# Clostridioides difficile hpf, Ribosome hibernation promoting factor [Q18CN1]

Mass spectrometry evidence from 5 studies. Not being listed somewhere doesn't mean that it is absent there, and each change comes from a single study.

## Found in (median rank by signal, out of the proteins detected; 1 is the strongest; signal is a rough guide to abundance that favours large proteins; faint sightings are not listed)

cultured cells (Clostridioides difficile with Agathobacter rectalis)	rank 81 of 1700 (1 study)
cultured cells	rank 120 of 1600 (3 studies, 54 to 230)
spores	rank 440 of 1100 (1 study)

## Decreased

spores of Clostridioides difficile 630 vs vegetative cells of Clostridioides difficile 630 grown in culture; spores vs vegetative cells: 3.1× (n=3)